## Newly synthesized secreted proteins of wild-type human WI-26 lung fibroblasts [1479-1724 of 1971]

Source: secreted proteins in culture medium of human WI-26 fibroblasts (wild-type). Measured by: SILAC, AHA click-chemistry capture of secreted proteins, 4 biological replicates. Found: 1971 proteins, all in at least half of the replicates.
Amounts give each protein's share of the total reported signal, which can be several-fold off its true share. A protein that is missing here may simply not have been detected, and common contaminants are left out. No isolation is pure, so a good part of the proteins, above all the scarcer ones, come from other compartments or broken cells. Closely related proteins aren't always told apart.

1479. ITGA6 Integrin alpha-6 [9.9 ppm, annotated in: cell membrane]
1480. PAWR PRKC apoptosis WT1 regulator protein [9.9 ppm, annotated in: cytoplasm and nucleus]
1481. GTF2B Transcription initiation factor IIB [9.9 ppm, annotated in: nucleus and chromosome]
1482. RABEP2 Rab GTPase-binding effector protein 2 [9.9 ppm, found in 3 of 4, annotated in: cytoplasm and early endosome]
1483. SMAP1 Stromal membrane-associated protein 1 [9.8 ppm, found in 3 of 4, annotated in: cell membrane]
1484. PDRG1 p53 and DNA damage-regulated protein 1 [9.8 ppm, found in 3 of 4, annotated in: cytoplasm]
1485. FXR1 RNA-binding protein FXR1 [9.7 ppm, annotated in: cytoplasm and cytoplasmic ribonucleoprotein granule]
1486. GOLM2 Protein GOLM2 [9.7 ppm, annotated in: membrane]
1487. TENM3 Teneurin-3 [9.7 ppm, annotated in: cell membrane and cell projection]
1488. CUL2 Cullin-2 [9.7 ppm, annotated in: nucleus]
1489. EPS15 Epidermal growth factor receptor substrate 15 [9.7 ppm, annotated in: cytoplasm and cell membrane]
1490. PLA2G15 Lysosomal phospholipase A and acyltransferase [9.6 ppm, annotated in: lysosome and secreted]
1491. WDR45B WD repeat domain phosphoinositide-interacting protein 3 [9.6 ppm, found in 3 of 4, annotated in: preautophagosomal structure and lysosome]
1492. SSB Lupus La protein [9.6 ppm, annotated in: nucleus]
1493. MAGED2 Melanoma-associated antigen D2 [9.6 ppm, found in 2 of 4]
1494. OSTF1 Osteoclast-stimulating factor 1 [9.5 ppm, annotated in: cytoplasm]
1495. ETFB Electron transfer flavoprotein subunit beta [9.5 ppm, annotated in: mitochondrion]
1496. COPRS Coordinator of PRMT5 and differentiation stimulator [9.5 ppm, found in 3 of 4, annotated in: nucleus]
1497. ADAMTS1 A disintegrin and metalloproteinase with thrombospondin motifs 1 [9.5 ppm, annotated in: secreted and extracellular space]
1498. KIF23 Kinesin-like protein KIF23 [9.4 ppm, annotated in: nucleus and cytoplasm]
1499. ARIH2 E3 ubiquitin-protein ligase ARIH2 [9.3 ppm, annotated in: nucleus and cytoplasm]
1500. BUB1B Mitotic checkpoint serine/threonine-protein kinase BUB1 beta [9.2 ppm, found in 2 of 4, annotated in: cytoplasm and nucleus]
1501. CARHSP1 Calcium-regulated heat-stable protein 1 [9.2 ppm, found in 3 of 4, annotated in: cytoplasm and p-body]
1502. ATP5F1B ATP synthase F(1) complex catalytic subunit beta, mitochondrial [9.2 ppm, annotated in: mitochondrion]
1503. OGA Protein O-GlcNAcase [9.2 ppm, annotated in: nucleus and cytoplasm]
1504. FBLN5 Fibulin-5 [9.2 ppm, annotated in: secreted and extracellular space]
1505. EPS8 Epidermal growth factor receptor kinase substrate 8 [9.2 ppm, annotated in: cytoplasm and cell cortex]
1506. STX4 Syntaxin-4 [9.1 ppm, annotated in: cell membrane and cell projection]
1507. XPO1 Exportin-1 [9.1 ppm, annotated in: cytoplasm and nucleus]
1508. CHD4 Chromodomain-helicase-DNA-binding protein 4 [9.1 ppm, found in 3 of 4, annotated in: nucleus and cytoplasm]
1509. CALCOCO2 Calcium-binding and coiled-coil domain-containing protein 2 [9 ppm, annotated in: cytoplasm and perinuclear region]
1510. COPS7B COP9 signalosome complex subunit 7b [9 ppm, annotated in: cytoplasm and nucleus]
1511. ZFR Zinc finger RNA-binding protein [9 ppm, annotated in: nucleus and cytoplasm]
1512. ITFG1 T-cell immunomodulatory protein [9 ppm, found in 3 of 4, annotated in: secreted and membrane]
1513. EIF3D Eukaryotic translation initiation factor 3 subunit D [9 ppm, annotated in: cytoplasm]
1514. RFK Riboflavin kinase [9 ppm, annotated in: cytoplasm]
1515. EDIL3 EGF-like repeat and discoidin I-like domain-containing protein 3 [8.9 ppm, annotated in: secreted]
1516. PSMG3 Proteasome assembly chaperone 3 [8.8 ppm]
1517. OXR1 Oxidation resistance protein 1 [8.8 ppm, annotated in: mitochondrion]
1518. CMBL Carboxymethylenebutenolidase homolog [8.8 ppm, annotated in: cytoplasm and cytosol]
1519. FBXO22 F-box only protein 22 [8.7 ppm, annotated in: cytoplasm and nucleus]
1520. MYL9 Myosin regulatory light polypeptide 9 [8.7 ppm, found in 2 of 4, annotated in: cytoplasm and cytoskeleton]
1521. RBM25 RNA-binding protein 25 [8.7 ppm, found in 3 of 4, annotated in: nucleus and cytoplasm]
1522. EIF4EBP1 Eukaryotic translation initiation factor 4E-binding protein 1 [8.7 ppm, found in 3 of 4, annotated in: cytoplasm and nucleus]
1523. TCERG1 Transcription elongation regulator 1 [8.7 ppm, found in 3 of 4, annotated in: nucleus]
1524. ACYP1 Acylphosphatase-1 [8.6 ppm, found in 3 of 4]
1525. GNAI2 Guanine nucleotide-binding protein G(i) subunit alpha-2 [8.6 ppm, found in 3 of 4, annotated in: cytoplasm and cytoskeleton]
1526. CIAO1 Probable cytosolic iron-sulfur protein assembly protein CIAO1 [8.5 ppm, found in 3 of 4, annotated in: cytoplasm]
1527. LRP8 Low-density lipoprotein receptor-related protein 8 [8.5 ppm, found in 3 of 4, annotated in: cell membrane and secreted]
1528. PRPS1 Ribose-phosphate pyrophosphokinase 1 [8.5 ppm]
1529. KIRREL1 Kin of IRRE-like protein 1 [8.4 ppm, annotated in: cell membrane]
1530. USP15 Ubiquitin carboxyl-terminal hydrolase 15 [8.4 ppm, annotated in: cytoplasm and nucleus]
1531. FRZB Secreted frizzled-related protein 3 [8.3 ppm, found in 3 of 4, annotated in: secreted]
1532. LPXN Leupaxin [8.3 ppm, found in 3 of 4, annotated in: cytoplasm and cell junction]
1533. PDXP Chronophin [8.3 ppm, annotated in: cytoplasm and cytosol]
1534. PSMD4 26S proteasome non-ATPase regulatory subunit 4 [8.3 ppm]
1535. EXT2 Exostosin-2 [8.3 ppm, found in 3 of 4, annotated in: Golgi and endoplasmic reticulum]
1536. SPART Spartin [8.2 ppm, annotated in: cytoplasm and midbody]
1537. LSM4 U6 snRNA-associated Sm-like protein LSm4 [8.2 ppm, annotated in: nucleus]
1538. PHGDH D-3-phosphoglycerate dehydrogenase [8.2 ppm]
1539. GSK3A Glycogen synthase kinase-3 alpha [8.2 ppm]
1540. ATP6V1D V-type proton ATPase subunit D [8.2 ppm, found in 3 of 4, annotated in: membrane and cytoplasmic vesicle]
1541. MOCS2 Molybdopterin synthase sulfur carrier subunit [8.1 ppm, annotated in: cytoplasm and cytosol]
1542. LHPP Phospholysine phosphohistidine inorganic pyrophosphate phosphatase [8.1 ppm, found in 3 of 4, annotated in: cytoplasm and nucleus]
1543. RANBP2 E3 SUMO-protein ligase RanBP2 [8.1 ppm, found in 3 of 4, annotated in: nucleus and nuclear pore complex]
1544. MDC1 Mediator of DNA damage checkpoint protein 1 [8.1 ppm, annotated in: nucleus and chromosome]
1545. RPSA Small ribosomal subunit protein uS2 [8 ppm, found in 3 of 4, annotated in: cell membrane and cytoplasm]
1546. PSMB8 Proteasome subunit beta type-8 [8 ppm, annotated in: cytoplasm and nucleus]
1547. PIN4 Peptidyl-prolyl cis-trans isomerase NIMA-interacting 4 [7.9 ppm, annotated in: nucleus and nucleolus]
1548. STAG2 Cohesin subunit SA-2 [7.9 ppm, annotated in: nucleus and chromosome]
1549. UPF3B Regulator of nonsense transcripts 3B [7.8 ppm, annotated in: nucleus and cytoplasm]
1550. BAG2 BAG family molecular chaperone regulator 2 [7.8 ppm, found in 3 of 4]
1551. TSG101 Tumor susceptibility gene 101 protein [7.8 ppm, annotated in: cytoplasm and early endosome membrane]
1552. RBM12 RNA-binding protein 12 [7.8 ppm, annotated in: nucleus]
1553. BSDC1 BSD domain-containing protein 1 [7.8 ppm]
1554. ASF1B Histone chaperone ASF1B [7.8 ppm, annotated in: nucleus and cytoplasm]
1555. TPST1 Protein-tyrosine sulfotransferase 1 [7.8 ppm, found in 2 of 4, annotated in: Golgi]
1556. TAF7 Transcription initiation factor TFIID subunit 7 [7.8 ppm, found in 3 of 4, annotated in: nucleus]
1557. LUC7L3 Luc7-like protein 3 [7.7 ppm, annotated in: nucleus]
1558. SORBS3 Vinexin [7.7 ppm, found in 3 of 4, annotated in: cell junction and cytoplasm]
1559. CORO1B Coronin-1B [7.6 ppm, annotated in: cytoplasm and cytoskeleton]
1560. HIP1 Huntingtin-interacting protein 1 [7.6 ppm, found in 3 of 4, annotated in: cytoplasm and nucleus]
1561. RPE/RPEL1 Ribulose-phosphate 3-epimerase [7.6 ppm, found in 3 of 4]
1562. PAFAH1B2P68402 Platelet-activating factor acetylhydrolase IB subunit alpha2 [7.6 ppm, annotated in: cytoplasm]
1563. NAE1 NEDD8-activating enzyme E1 regulatory subunit [7.5 ppm, found in 3 of 4, annotated in: cell membrane]
1564. CFDP1 Craniofacial development protein 1 [7.5 ppm, annotated in: chromosome and centromere]
1565. CNOT3 CCR4-NOT transcription complex subunit 3 [7.5 ppm, annotated in: cytoplasm and nucleus]
1566. PWP1 Periodic tryptophan protein 1 homolog [7.4 ppm, annotated in: nucleus and nucleolus]
1567. STX3 Syntaxin-3 [7.4 ppm, found in 3 of 4, annotated in: apical cell membrane and nucleus]
1568. VAPB Vesicle-associated membrane protein-associated protein B/C [7.4 ppm, found in 3 of 4, annotated in: endoplasmic reticulum]
1569. SUCO SUN domain-containing ossification factor [7.4 ppm, annotated in: rough endoplasmic reticulum membrane]
1570. LZTFL1 Leucine zipper transcription factor-like protein 1 [7.4 ppm, annotated in: cytoplasm]
1571. IL24 Interleukin-24 [7.3 ppm, found in 3 of 4, annotated in: secreted]
1572. EPN1 Epsin-1 [7.3 ppm, annotated in: cytoplasm and cell membrane]
1573. ATP1A1 Sodium/potassium-transporting ATPase subunit alpha-1 [7.3 ppm, annotated in: cell membrane and basolateral cell membrane]
1574. PAXX Protein PAXX [7.3 ppm, annotated in: nucleus and chromosome]
1575. SMPDL3A Cyclic GMP-AMP phosphodiesterase SMPDL3A [7.2 ppm, found in 3 of 4, annotated in: secreted]
1576. SPECC1L Cytospin-A [7.2 ppm, annotated in: cytoplasm and cytoskeleton]
1577. GAPVD1 GTPase-activating protein and VPS9 domain-containing protein 1 [7.2 ppm, found in 3 of 4, annotated in: membrane and endosome]
1578. SLC7A5 Large neutral amino acids transporter small subunit 1 [7.1 ppm, found in 2 of 4, annotated in: apical cell membrane and cell membrane]
1579. WDR13 WD repeat-containing protein 13 [7.1 ppm, found in 3 of 4, annotated in: nucleus]
1580. RRM1 Ribonucleoside-diphosphate reductase large subunit [7.1 ppm, annotated in: cytoplasm]
1581. SRM Spermidine synthase [7.1 ppm]
1582. SNAP29 Synaptosomal-associated protein 29 [7.1 ppm, annotated in: cytoplasm and Golgi]
1583. KPNA6 Importin subunit alpha-7 [7 ppm, found in 3 of 4]
1584. MANEAL Glycoprotein endo-alpha-1,2-mannosidase-like protein [7 ppm, annotated in: Golgi]
1585. ETHE1 Persulfide dioxygenase ETHE1, mitochondrial [7 ppm, annotated in: cytoplasm and nucleus]
1586. BASP1 Brain acid soluble protein 1 [7 ppm, annotated in: cell membrane and cell projection]
1587. LSM14A Protein LSM14 homolog A [7 ppm, found in 3 of 4, annotated in: cytoplasm and p-body]
1588. CNOT1 CCR4-NOT transcription complex subunit 1 [7 ppm, found in 3 of 4, annotated in: cytoplasm and p-body]
1589. MAPK9/MAPK10 Mitogen-activated protein kinase 9 [7 ppm, found in 3 of 4, annotated in: cytoplasm and nucleus]
1590. RSF1 Remodeling and spacing factor 1 [7 ppm, found in 3 of 4, annotated in: nucleus]
1591. PSMC3 26S proteasome regulatory subunit 6A [7 ppm, found in 3 of 4, annotated in: cytoplasm and nucleus]
1592. SARS1 Serine--tRNA ligase, cytoplasmic [6.9 ppm, annotated in: cytoplasm and nucleus]
1593. GPALPP1 GPALPP motifs-containing protein 1 [6.9 ppm, found in 3 of 4]
1594. MAP2K1 Dual specificity mitogen-activated protein kinase kinase 1 [6.9 ppm, annotated in: cytoplasm and cytoskeleton]
1595. FERMT2 Fermitin family homolog 2 [6.9 ppm, annotated in: cytoplasm and cell cortex]
1596. GPHN Gephyrin [6.9 ppm, found in 3 of 4, annotated in: postsynaptic cell membrane and cell membrane]
1597. CUEDC2 CUE domain-containing protein 2 [6.9 ppm, found in 3 of 4, annotated in: cytoplasm and nucleus]
1598. PSMB9 Proteasome subunit beta type-9 [6.8 ppm, found in 3 of 4, annotated in: cytoplasm and nucleus]
1599. POMP Proteasome maturation protein [6.8 ppm, found in 3 of 4, annotated in: cytoplasm and cytosol]
1600. PPP2R5E Serine/threonine-protein phosphatase 2A 56 kDa regulatory subunit epsilon isoform [6.7 ppm, annotated in: cytoplasm]
1601. DBR1 Lariat debranching enzyme [6.7 ppm, found in 3 of 4, annotated in: nucleus]
1602. IPO9 Importin-9 [6.7 ppm, found in 3 of 4, annotated in: cytoplasm and nucleus]
1603. DNAJC3 DnaJ homolog subfamily C member 3 [6.7 ppm, found in 3 of 4, annotated in: endoplasmic reticulum]
1604. METAP2 Methionine aminopeptidase 2 [6.7 ppm, annotated in: cytoplasm]
1605. APMAP Adipocyte plasma membrane-associated protein [6.6 ppm, annotated in: membrane]
1606. BAG5 BAG family molecular chaperone regulator 5 [6.6 ppm]
1607. DIABLO Diablo IAP-binding mitochondrial protein [6.6 ppm, found in 3 of 4, annotated in: mitochondrion and cytoplasm]
1608. JAG1 Protein jagged-1 [6.6 ppm, annotated in: membrane and cell membrane]
1609. FN3KRP Ketosamine-3-kinase [6.5 ppm, found in 2 of 4]
1610. MYG1 MYG1 exonuclease [6.5 ppm, annotated in: nucleus and nucleoplasm]
1611. UBE2L6 Ubiquitin/ISG15-conjugating enzyme E2 L6 [6.5 ppm]
1612. RPS18 Small ribosomal subunit protein uS13 [6.5 ppm, annotated in: cytoplasm]
1613. NUDCD2 NudC domain-containing protein 2 [6.5 ppm, annotated in: chromosome and centromere]
1614. LMAN2L VIP36-like protein [6.5 ppm, annotated in: endoplasmic reticulum and Golgi]
1615. CNPY2 Protein canopy homolog 2 [6.4 ppm, annotated in: endoplasmic reticulum]
1616. LIN7C/LIN7A Protein lin-7 homolog C [6.4 ppm, found in 2 of 4, annotated in: cell membrane and basolateral cell membrane]
1617. DCPS m7GpppX diphosphatase [6.4 ppm, found in 3 of 4, annotated in: cytoplasm and nucleus]
1618. PPAT Amidophosphoribosyltransferase [6.3 ppm]
1619. RANGRF Ran guanine nucleotide release factor [6.3 ppm, found in 3 of 4, annotated in: nucleus and cytoplasm]
1620. LUZP1 Leucine zipper protein 1 [6.3 ppm, annotated in: cytoplasm and cytoskeleton]
1621. GALNT16 Polypeptide N-acetylgalactosaminyltransferase 16 [6.3 ppm, annotated in: Golgi]
1622. CCNK Cyclin-K [6.2 ppm, found in 3 of 4, annotated in: nucleus]
1623. JAM3 Junctional adhesion molecule C [6.2 ppm, annotated in: cell membrane and cell junction]
1624. EXOSC7 Exosome complex component RRP42 [6.2 ppm, annotated in: nucleus and nucleolus]
1625. CAVIN3 Caveolae-associated protein 3 [6.2 ppm, found in 3 of 4, annotated in: cytoplasm and membrane]
1626. STX12 Syntaxin-12 [6.1 ppm, found in 2 of 4, annotated in: endosome membrane and Golgi]
1627. CDK2AP1/CDK2AP2 Cyclin-dependent kinase 2-associated protein 1 [6.1 ppm, found in 3 of 4, annotated in: nucleus and chromosome]
1628. GAK Cyclin-G-associated kinase [6.1 ppm, found in 2 of 4, annotated in: cytoplasm and perinuclear region]
1629. PTP4A2/PTP4A1 Protein tyrosine phosphatase type IVA 2 [6.1 ppm, annotated in: cell membrane and early endosome]
1630. LRRC40 Leucine-rich repeat-containing protein 40 [6.1 ppm, found in 3 of 4]
1631. PDLIM2 PDZ and LIM domain protein 2 [6 ppm, found in 2 of 4, annotated in: cytoplasm and nucleus]
1632. NDRG1 Protein NDRG1 [6 ppm, found in 3 of 4, annotated in: cytoplasm and cytosol]
1633. RBBP6 E3 ubiquitin-protein ligase RBBP6 [6 ppm, found in 3 of 4, annotated in: nucleus and nucleolus]
1634. PSMC2 26S proteasome regulatory subunit 7 [6 ppm, annotated in: cytoplasm]
1635. GCNT1 Beta-1,3-galactosyl-O-glycosyl-glycoprotein beta-1,6-N-acetylglucosaminyltransferase [6 ppm, found in 3 of 4, annotated in: Golgi]
1636. UNG Uracil-DNA glycosylase [6 ppm, found in 3 of 4, annotated in: mitochondrion and nucleus]
1637. CPNE1 Copine-1 [6 ppm, found in 3 of 4, annotated in: nucleus and cytoplasm]
1638. ABRACL Costars family protein ABRACL [6 ppm, found in 3 of 4]
1639. ABR Active breakpoint cluster region-related protein [6 ppm, found in 3 of 4, annotated in: cell projection and dendritic spine]
1640. RABIF Guanine nucleotide exchange factor MSS4 [6 ppm, found in 3 of 4]
1641. SNRNP70 U1 small nuclear ribonucleoprotein 70 kDa [5.9 ppm, annotated in: nucleus and nucleoplasm]
1642. ADAMTS12 A disintegrin and metalloproteinase with thrombospondin motifs 12 [5.9 ppm, annotated in: secreted and extracellular space]
1643. RBMXL1 RNA binding motif protein, X-linked-like-1 [5.9 ppm, annotated in: nucleus]
1644. AIMP1 Aminoacyl tRNA synthase complex-interacting multifunctional protein 1 [5.9 ppm, found in 3 of 4, annotated in: nucleus and cytoplasm]
1645. LIMCH1 LIM and calponin homology domains-containing protein 1 [5.9 ppm, annotated in: cytoplasm and cytoskeleton]
1646. NFU1 NFU1 iron-sulfur cluster scaffold homolog, mitochondrial [5.9 ppm, found in 3 of 4, annotated in: mitochondrion and cytoplasm]
1647. TLN2 Talin-2 [5.8 ppm, annotated in: cytoplasm and cell junction]
1648. ADAMTS2 A disintegrin and metalloproteinase with thrombospondin motifs 2 [5.8 ppm, found in 3 of 4, annotated in: secreted and extracellular space]
1649. SDHA Succinate dehydrogenase [ubiquinone] flavoprotein subunit, mitochondrial [5.8 ppm, found in 3 of 4, annotated in: mitochondrion]
1650. SBDS Ribosome maturation protein SBDS [5.8 ppm, annotated in: cytoplasm and nucleus]
1651. MAP1A Microtubule-associated protein 1A [5.7 ppm, found in 3 of 4, annotated in: cytoplasm and cytoskeleton]
1652. DNM1L Dynamin-1-like protein [5.7 ppm, annotated in: cytoplasm and cytosol]
1653. WDR43 WD repeat-containing protein 43 [5.7 ppm, found in 3 of 4, annotated in: nucleus and nucleolus]
1654. RCOR1 REST corepressor 1 [5.7 ppm, found in 3 of 4, annotated in: nucleus]
1655. CC2D1A Coiled-coil and C2 domain-containing protein 1A [5.6 ppm, found in 3 of 4, annotated in: cytoplasm and nucleus]
1656. GOLGA1 Golgin subfamily A member 1 [5.6 ppm, found in 3 of 4, annotated in: Golgi and cytoplasmic vesicle]
1657. EFTUD2 116 kDa U5 small nuclear ribonucleoprotein component [5.6 ppm, annotated in: nucleus]
1658. METRN Meteorin [5.6 ppm, annotated in: secreted]
1659. MARCKSL1 MARCKS-related protein [5.6 ppm, annotated in: cytoplasm and cytoskeleton]
1660. SPATS2L SPATS2-like protein [5.6 ppm, found in 3 of 4, annotated in: cytoplasm and nucleus]
1661. ITGA4 Integrin alpha-4 [5.6 ppm, found in 3 of 4, annotated in: membrane]
1662. TPMT Thiopurine S-methyltransferase [5.5 ppm, found in 3 of 4, annotated in: cytoplasm]
1663. EDC3 Enhancer of mRNA-decapping protein 3 [5.5 ppm, annotated in: cytoplasm and p-body]
1664. GPX4 Phospholipid hydroperoxide glutathione peroxidase GPX4 [5.5 ppm, found in 3 of 4, annotated in: mitochondrion and cytoplasm]
1665. TBCC Tubulin-specific chaperone C [5.5 ppm, found in 3 of 4, annotated in: cytoplasm]
1666. SLITRK5/SLITRK6 SLIT and NTRK-like protein 5 [5.5 ppm, found in 3 of 4, annotated in: membrane]
1667. PPP2R2A/PPP2R2D Serine/threonine-protein phosphatase 2A 55 kDa regulatory subunit B alpha isoform [5.5 ppm]
1668. POFUT1 GDP-fucose protein O-fucosyltransferase 1 [5.4 ppm, found in 3 of 4, annotated in: endoplasmic reticulum]
1669. ERC1 ELKS/Rab6-interacting/CAST family member 1 [5.4 ppm, annotated in: cytoplasm and cytoskeleton]
1670. FIS1 Mitochondrial fission 1 protein [5.3 ppm, found in 3 of 4, annotated in: mitochondrion and peroxisome]
1671. IMPA1 Inositol monophosphatase 1 [5.3 ppm, annotated in: cytoplasm]
1672. CHST12 Carbohydrate sulfotransferase 12 [5.3 ppm, found in 3 of 4, annotated in: Golgi]
1673. PPID Peptidyl-prolyl cis-trans isomerase D [5.3 ppm, annotated in: cytoplasm and nucleus]
1674. WDR48 WD repeat-containing protein 48 [5.3 ppm, found in 3 of 4, annotated in: nucleus and cytoplasm]
1675. SMU1 WD40 repeat-containing protein SMU1 [5.3 ppm, found in 3 of 4, annotated in: cytoplasm and nucleus]
1676. BAG4 BAG family molecular chaperone regulator 4 [5.2 ppm, found in 3 of 4, annotated in: cytoplasm]
1677. SNW1 SNW domain-containing protein 1 [5.2 ppm, annotated in: nucleus]
1678. BCLAF1 Bcl-2-associated transcription factor 1 [5.2 ppm, found in 3 of 4, annotated in: cytoplasm and nucleus]
1679. PTN Pleiotrophin [5.2 ppm, found in 3 of 4, annotated in: secreted]
1680. CUL3 Cullin-3 [5.2 ppm, found in 3 of 4, annotated in: nucleus and Golgi]
1681. DPCD Protein DPCD [5.2 ppm]
1682. STXBP1 Syntaxin-binding protein 1 [5.2 ppm, annotated in: cytoplasm and cytosol]
1683. PPIE Peptidyl-prolyl cis-trans isomerase E [5.2 ppm, found in 3 of 4, annotated in: nucleus]
1684. ABHD10 Palmitoyl-protein thioesterase ABHD10, mitochondrial [5.1 ppm, found in 3 of 4, annotated in: mitochondrion]
1685. TMEM263 Transmembrane protein 263 [5.1 ppm, annotated in: membrane]
1686. OAT Ornithine aminotransferase, mitochondrial [5.1 ppm, annotated in: mitochondrion]
1687. FAM98A Protein FAM98A [5.1 ppm, found in 3 of 4]
1688. MEA1 Male-enhanced antigen 1 [5.1 ppm, found in 2 of 4]
1689. LETM1 Mitochondrial proton/calcium exchanger protein [5.1 ppm, found in 2 of 4, annotated in: mitochondrion]
1690. NUDT2 Bis(5'-nucleosyl)-tetraphosphatase [asymmetrical] [5 ppm, found in 3 of 4]
1691. RAB8A Ras-related protein Rab-8A [5 ppm, found in 3 of 4, annotated in: cell membrane and Golgi]
1692. NHERF2 Na(+)/H(+) exchange regulatory cofactor NHE-RF2 [5 ppm, found in 2 of 4, annotated in: endomembrane system and nucleus]
1693. ARF4 ADP-ribosylation factor 4 [5 ppm, found in 2 of 4, annotated in: Golgi and membrane]
1694. PAK1 Serine/threonine-protein kinase PAK 1 [5 ppm, found in 3 of 4, annotated in: cytoplasm and cell junction]
1695. PSMD11 26S proteasome non-ATPase regulatory subunit 11 [5 ppm, found in 3 of 4, annotated in: nucleus and cytoplasm]
1696. KLC2 Kinesin light chain 2 [4.9 ppm, found in 3 of 4, annotated in: cytoplasm and cytoskeleton]
1697. UBQLN4 Ubiquilin-4 [4.9 ppm, found in 3 of 4, annotated in: nucleus and cytoplasm]
1698. SNX6 Sorting nexin-6 [4.9 ppm, found in 3 of 4, annotated in: early endosome and early endosome membrane]
1699. SNRPB2 U2 small nuclear ribonucleoprotein B'' [4.9 ppm, annotated in: nucleus]
1700. AKAP12 A-kinase anchor protein 12 [4.8 ppm, annotated in: cytoplasm and cell cortex]
1701. ZC3H14 Zinc finger CCCH domain-containing protein 14 [4.8 ppm, annotated in: nucleus and cytoplasm]
1702. RAD21 Double-strand-break repair protein rad21 homolog [4.8 ppm, annotated in: nucleus and chromosome]
1703. PRSS23 Serine protease 23 [4.7 ppm, annotated in: secreted]
1704. MBTPS1 Membrane-bound transcription factor site-1 protease [4.6 ppm, annotated in: endoplasmic reticulum and Golgi]
1705. DTYMK Thymidylate kinase [4.6 ppm]
1706. CAP2 Adenylyl cyclase-associated protein 2 [4.6 ppm, found in 3 of 4, annotated in: cell membrane]
1707. EMC1 ER membrane protein complex subunit 1 [4.6 ppm, found in 3 of 4, annotated in: endoplasmic reticulum]
1708. SMARCE1 SWI/SNF-related matrix-associated actin-dependent regulator of chromatin subfamily E member 1 [4.6 ppm, found in 3 of 4, annotated in: nucleus]
1709. KITLG Kit ligand [4.6 ppm, found in 3 of 4, annotated in: cell membrane and cytoplasm]
1710. AIP AH receptor-interacting protein [4.6 ppm, found in 3 of 4, annotated in: cytoplasm]
1711. FKBP2 Peptidyl-prolyl cis-trans isomerase FKBP2 [4.6 ppm, found in 3 of 4, annotated in: endoplasmic reticulum]
1712. PGP Glycerol-3-phosphate phosphatase [4.5 ppm, found in 3 of 4]
1713. UHRF1 E3 ubiquitin-protein ligase UHRF1 [4.5 ppm, found in 3 of 4, annotated in: nucleus]
1714. GTF2I General transcription factor II-I [4.5 ppm, annotated in: cytoplasm and nucleus]
1715. RBBP5 Retinoblastoma-binding protein 5 [4.4 ppm, found in 3 of 4, annotated in: nucleus]
1716. WASHC2C/WASHC2A WASH complex subunit 2C [4.4 ppm, annotated in: early endosome membrane and cell membrane]
1717. NUP153 Nuclear pore complex protein Nup153 [4.4 ppm, found in 2 of 4, annotated in: nucleus and nuclear pore complex]
1718. PPM1B Protein phosphatase 1B [4.4 ppm, found in 2 of 4, annotated in: cytoplasm and cytosol]
1719. MTA1 Metastasis-associated protein MTA1 [4.4 ppm, found in 3 of 4, annotated in: nucleus and cytoplasm]
1720. RBM39 RNA-binding protein 39 [4.4 ppm, found in 2 of 4, annotated in: nucleus]
1721. STX10 Syntaxin-10 [4.4 ppm, found in 3 of 4, annotated in: Golgi]
1722. SUPT16H FACT complex subunit SPT16 [4.4 ppm, found in 3 of 4, annotated in: nucleus and chromosome]
1723. DCTPP1 dCTP pyrophosphatase 1 [4.3 ppm, found in 3 of 4, annotated in: mitochondrion and nucleus]
1724. FNBP1 Formin-binding protein 1 [4.3 ppm, found in 2 of 4, annotated in: cytoplasm and cytoskeleton]